Proteins captured from human HEK293T cell lysate by ubiquitin-loaded, UV-crosslinked E6AP compared with E6AP alone

E6AP (UBE3A) is a HECT-type E3 ubiquitin ligase whose substrates are hard to identify because substrate contacts are brief. Here a catalytic-site mutant (C820K) carrying a diazirine-modified ubiquitin in its active site was immobilised on Strep-Tactin beads, incubated with HEK293T lysate and irradiated with 365 nm UV light to trap nearby proteins. The comparison is the same E6AP mutant without ubiquitin and without irradiation, so differences reflect both the attached ubiquitin and photo-crosslinking.

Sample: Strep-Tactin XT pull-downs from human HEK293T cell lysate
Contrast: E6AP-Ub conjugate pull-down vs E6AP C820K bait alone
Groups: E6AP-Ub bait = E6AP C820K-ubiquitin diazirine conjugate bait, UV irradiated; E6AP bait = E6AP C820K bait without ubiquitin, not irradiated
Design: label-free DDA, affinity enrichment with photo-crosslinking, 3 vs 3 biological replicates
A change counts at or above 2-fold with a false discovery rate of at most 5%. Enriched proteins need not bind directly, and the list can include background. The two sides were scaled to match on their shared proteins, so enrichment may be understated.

Of 463 proteins compared, 21 were enriched.

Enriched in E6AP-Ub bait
SRRM2 Serine/arginine repetitive matrix protein 2  83-fold, 3/3 agree, q=0.0004
WRNIP1 ATPase WRNIP1  62-fold, 3/3 agree, q=4e-05
PRPF38A Pre-mRNA-splicing factor 38A  12-fold, 3/3 agree, q=3e-05
BCLAF1 Bcl-2-associated transcription factor 1  4.4-fold, 3/3 agree, q=0.0003
SRRM1 Serine/arginine repetitive matrix protein 1  4-fold, 3/3 agree, q=0.0005
MFAP1 Microfibrillar-associated protein 1  3.9-fold, 3/3 agree, q=0.004
PRKDC DNA-dependent protein kinase catalytic subunit  3.4-fold, 3/3 agree, q=0.05
ATAD3A ATPase family AAA domain-containing protein 3A  3.1-fold, 3/3 agree, q=0.05
PRRC2B Protein PRRC2B  2.9-fold, 3/3 agree, q=0.01
TRIM28 Transcription intermediary factor 1-beta  2.8-fold, 3/3 agree, q=0.009
TUFM Elongation factor Tu, mitochondrial  2.6-fold, 3/3 agree, q=0.0009
TCP1 T-complex protein 1 subunit alpha  2.5-fold, 3/3 agree, q=0.01
DDX3X/DDX3Y ATP-dependent RNA helicase DDX3X  2.4-fold, 3/3 agree, q=0.05
SNRNP200 U5 small nuclear ribonucleoprotein 200 kDa helicase  2.4-fold, 3/3 agree, q=0.01
SMU1 WD40 repeat-containing protein SMU1  2.4-fold, 3/3 agree, q=0.01
EIF3F Eukaryotic translation initiation factor 3 subunit F  2.3-fold, 3/3 agree, q=0.05
EIF3E Eukaryotic translation initiation factor 3 subunit E  2.2-fold, 3/3 agree, q=0.05
G3BP1 Ras GTPase-activating protein-binding protein 1  2.1-fold, 3/3 agree, q=0.02
TUBA1A/TUBA3E Tubulin alpha-1A chain  2.1-fold, 3/3 agree, q=0.03
TIMM50 Mitochondrial import inner membrane translocase subunit TIM50  2.1-fold, 3/3 agree, q=0.01

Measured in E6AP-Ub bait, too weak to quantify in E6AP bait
ACIN1 Apoptotic chromatin condensation inducer in the nucleus  3/3 replicates

Many of the enriched proteins are pre-mRNA splicing and nuclear speckle factors, including SRRM2, SRRM1, PRPF38A, BCLAF1, ACIN1, SNRNP200, SMU1 and MFAP1. WRNIP1, strongly enriched, carries a ubiquitin-binding zinc finger and may be captured through the attached ubiquitin rather than through E6AP itself.